Title: CP, Ceruloplasmin, Oryctolagus cuniculus [G1SJX3]

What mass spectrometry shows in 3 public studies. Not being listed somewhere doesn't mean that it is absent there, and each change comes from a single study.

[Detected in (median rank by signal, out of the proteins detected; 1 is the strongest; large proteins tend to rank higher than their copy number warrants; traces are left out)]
* heart left ventricle; rank 220 of 4300 (1 study)
* liver; rank 270 of 1100 (1 study)
* liver (Oryctolagus cuniculus with Rabbit haemorrhagic disease virus); rank 540 of 1200 (1 study)

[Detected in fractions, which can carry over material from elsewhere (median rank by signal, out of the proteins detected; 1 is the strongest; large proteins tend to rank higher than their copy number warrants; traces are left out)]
* blood serum, depleted of abundant proteins; rank 11 of 310 (1 study)
* blood serum, depleted of abundant proteins (Oryctolagus cuniculus with Schistosoma japonicum); rank 15 of 280 (1 study)

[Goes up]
* serum of New Zealand rabbits depleted of albumin and IgG; 6 weeks after Schistosoma japonicum infection vs before infection: 2.7× (n=3, technical repeats)